Danio rerio aebp1b, Inactive carboxypeptidase-like protein X2 isoform X1

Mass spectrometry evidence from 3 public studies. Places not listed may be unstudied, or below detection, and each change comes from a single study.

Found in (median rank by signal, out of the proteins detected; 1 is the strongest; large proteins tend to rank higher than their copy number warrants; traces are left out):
* larva: no. 3500 of 6000 (1 study)
* larval trunk: no. 3700 of 5700 (1 study)

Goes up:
* zebrafish PAC2 embryonic cell line cultured cells | day 28 (late stationary phase) vs day 4 (early exponential phase) | quantified only in day 28 (n=3)